T19K24.17 Molybdenum cofactor sulfurase family protein, Arabidopsis thaliana

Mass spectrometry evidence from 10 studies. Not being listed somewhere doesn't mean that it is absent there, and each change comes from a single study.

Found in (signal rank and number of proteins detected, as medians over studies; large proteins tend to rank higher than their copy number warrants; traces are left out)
- seed | rank 780 of 4600 (2 studies, 580 to 980)
- seedling | rank 1800 of 3400 (4 studies, 760 to 2100)

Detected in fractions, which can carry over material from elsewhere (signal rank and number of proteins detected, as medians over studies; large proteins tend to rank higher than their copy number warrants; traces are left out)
- seed, monosomes | rank 790 of 6300 (1 study)
- seed, polysomes | rank 1200 of 5300 (1 study)
- cell suspension culture, soluble fraction | rank 1300 of 6000 (1 study)

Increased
- seeds of Arabidopsis thaliana accession Cvi-0 vs seeds of Arabidopsis thaliana accession Col-0 | Cvi-0 vs Col-0, imbibed seeds, monosomal fraction | 3.1-fold (n=3)
- seeds of Arabidopsis thaliana accession Cvi-0 vs seeds of Arabidopsis thaliana accession Col-0 | Cvi-0 vs Col-0, imbibed seeds, polysomal fraction | 2.8-fold (n=3)

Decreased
- rosette leaves of hydroponically grown Arabidopsis thaliana Col-0 plants | iron deficiency vs control | 2-fold (n=4)
- rosette leaves of hydroponically grown Arabidopsis thaliana Col-0 plants | simultaneous copper and iron deficiency vs control | 2.1-fold (n=4)
- seeds of Arabidopsis thaliana Col-0 | 48 h vs 26 h after imbibition | 2.2-fold (n=3)
- seeds of Arabidopsis thaliana accession Cvi-0 | imbibed (48 h) vs after-ripened seeds, monosomal fraction | 1.8-fold (n=3)

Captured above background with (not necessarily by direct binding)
- streptavidin pull-downs from roots of Arabidopsis thaliana seedlings fed biotin | CASP1-TurboID vs plasma membrane TurboID (SYP122) | quantified only in CASP1-TurboID (n=3)